Title: DNMT1, DNA (cytosine-5)-methyltransferase, Gallus gallus

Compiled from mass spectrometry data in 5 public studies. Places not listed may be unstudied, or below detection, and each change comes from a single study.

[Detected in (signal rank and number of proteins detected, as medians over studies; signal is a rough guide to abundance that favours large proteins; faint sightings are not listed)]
  bursa of Fabricius (Gallus gallus with Reticuloendotheliosis virus): no. 200 of 5600 (1 study)
  DT40 cells: no. 1100 of 5100 (2 studies, 1000 to 1300)
  midbrain: no. 1700 of 5800 (1 study)
  chondrogenic micromass culture: no. 2400 of 5900 (1 study)

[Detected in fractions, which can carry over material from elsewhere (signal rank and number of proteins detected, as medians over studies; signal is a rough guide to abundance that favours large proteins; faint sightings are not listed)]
  DT40 cells, chromatin: no. 370 of 4200 (1 study)

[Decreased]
  day 6 vs day 1 of chondrogenic culture — chondrogenic micromass cultures from chicken embryonic limb bud chondroprogenitor cells — 2× (n=3)